ACAT2 (Acetyl-CoA acetyltransferase 2) in Oryctolagus cuniculus

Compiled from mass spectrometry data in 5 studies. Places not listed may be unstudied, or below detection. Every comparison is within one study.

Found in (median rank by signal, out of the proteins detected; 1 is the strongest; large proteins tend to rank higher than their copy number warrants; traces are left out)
- liver: rank 30 of 800 (3 studies, 23 to 160)
- seminal plasma: rank 40 of 460 (1 study)
- liver (Oryctolagus cuniculus with Rabbit haemorrhagic disease virus): rank 160 of 1200 (1 study)

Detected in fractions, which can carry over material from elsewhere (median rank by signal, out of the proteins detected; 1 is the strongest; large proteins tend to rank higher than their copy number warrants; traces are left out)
- brain, extracellular vesicles: rank 170 of 1600 (1 study)